Rattus norvegicus Podn, sterol carrier protein 2 [ENSRNOP00000015420]

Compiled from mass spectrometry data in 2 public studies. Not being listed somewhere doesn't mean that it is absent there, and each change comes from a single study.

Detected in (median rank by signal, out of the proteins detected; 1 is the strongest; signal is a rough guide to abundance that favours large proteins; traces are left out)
  left ventricle [rank 690 of 5400 (1 study)]
  right ventricle [rank 730 of 5300 (1 study)]
  left atrium [rank 900 of 5600 (1 study)]
  right atrium [rank 920 of 5700 (1 study)]
  biotube graft [rank 510 of 1600 (1 study)]

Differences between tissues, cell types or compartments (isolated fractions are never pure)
  left atrium vs left ventricle — heart tissue of rats — 1.6x lower (n=3)